## YAO – U3 snoRNP-associated protein-like YAO, Arabidopsis thaliana [Q9M0V4]

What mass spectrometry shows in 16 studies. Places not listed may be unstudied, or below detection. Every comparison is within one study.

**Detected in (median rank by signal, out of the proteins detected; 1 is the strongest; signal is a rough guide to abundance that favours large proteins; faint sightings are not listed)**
• embryo | #790 of 1900 (1 study)
• mature pollen | #1700 of 3700 (1 study)
• cultured cells | #2000 of 5100 (2 studies, 1800 to 2200)
• seedling | #3100 of 5800 (3 studies, 2200 to 3700)
• root | #3100 of 4800 (3 studies, 3100 to 3200)
• cell suspension culture | #3200 of 4800 (1 study)
• seed | #4300 of 7800 (1 study)
• whole plant | #6400 of 10000 (1 study)

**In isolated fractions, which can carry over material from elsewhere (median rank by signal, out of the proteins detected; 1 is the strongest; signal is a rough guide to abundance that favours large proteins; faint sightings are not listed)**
• inflorescence, nuclei-enriched extract | #700 of 3200 (1 study)

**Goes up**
• phosphate vs phosphate-starved — Arabidopsis thaliana suspension cell cultures — 2.4× (n=4)
• phosphite vs phosphate-starved — Arabidopsis thaliana suspension cell cultures — 1.9× (n=4)
• proUBQ10::sfGFP-MfnG (OMY-producing) vs wild type — shoots of 14-day-old Arabidopsis thaliana seedlings grown on MS Gelzan plates — 1.8× (n=3)

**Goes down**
• nitrogen starvation vs control with nitrogen — Arabidopsis thaliana Col-0 plants — 5.2× (n=4)
• nitrogen starvation vs control with nitrogen, in atg5 knockout — Arabidopsis thaliana plants — quantified only in atg5 control (n=4)

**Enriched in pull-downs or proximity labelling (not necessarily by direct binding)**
• SPL-GFP anti-GFP pull-down vs input — anti-GFP pull-downs from nuclear extracts of induced inflorescences of Arabidopsis thaliana pSPL:SPL-GFP pAP1:AP1-GR ap1 cal plants at 9 days after induction vs nuclear extracts of induced inflorescences of Arabidopsis thaliana pSPL:SPL-GFP pAP1:AP1-GR ap1 cal plants at 9 days after induction — 4.4× (n=4)